== PAC10 (Prefoldin subunit 3) in Saccharomyces cerevisiae ==

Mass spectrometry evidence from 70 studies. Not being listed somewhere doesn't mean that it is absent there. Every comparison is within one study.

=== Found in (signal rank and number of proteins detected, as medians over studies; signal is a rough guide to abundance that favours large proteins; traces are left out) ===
  colonies | #1100 of 2500 (1 study)
  cultured cells | #1300 of 3300 (65 studies, middle half 940 to 1600)
  meiotic cells | #1800 of 2600 (1 study)

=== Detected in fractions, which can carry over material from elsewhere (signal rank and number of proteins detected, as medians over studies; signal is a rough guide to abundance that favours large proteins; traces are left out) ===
  cultured cells, soluble fraction | #560 of 2700 (1 study)
  cultured cells, cytosol | #600 of 2600 (1 study)

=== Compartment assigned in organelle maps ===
  cytosol | yeast cells

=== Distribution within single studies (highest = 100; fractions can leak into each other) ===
  fractions of cultured cells: 100 kDa filter retentate 100, 50 kDa filter retentate 81, 30 kDa filter retentate 39
  fractions of cultured cells: cytosol 100, 12,000 g pellet 22, 24,000 g pellet 20, 1,000 g pellet 19, down to 78,000 g pellet 9

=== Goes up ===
  psr1 psr2 double deletion vs wild type — Saccharomyces cerevisiae P1 strain colonies grown 4 days on GMA medium — 1.6x (n=3)
  Zeocin vs untreated, in wild-type cells — chromatin fraction of alpha-factor G1-arrested Saccharomyces cerevisiae cells — 1.7x (n=3)
  42 °C for 60 min vs 25 °C, Hsf1-depleted Msn2/4-deleted cells — Saccharomyces cerevisiae cells — 8.6x (n=3)
  desiccated and rehydrated soluble fraction vs total lysate — clarified lysate of Saccharomyces cerevisiae BY4742 cells from log-phase culture — 1.9x (n=3)

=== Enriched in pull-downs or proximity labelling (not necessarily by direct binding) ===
  TurboID-V5-Rts3 vs TurboID-V5-Envy — streptavidin pull-downs from biotin-labelled Saccharomyces cerevisiae cells treated with rapamycin (200 ng/ml, 30 min) — quantified only in TurboID-Rts3 (n=3)